== CAR 5:1;DiC ==

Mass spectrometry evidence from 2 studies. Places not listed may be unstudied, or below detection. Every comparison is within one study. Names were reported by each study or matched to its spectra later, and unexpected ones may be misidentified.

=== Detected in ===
- liver (Mus musculus): 1 study
- blood plasma (Rattus norvegicus): 1 study
- blood serum (Rattus norvegicus): 1 study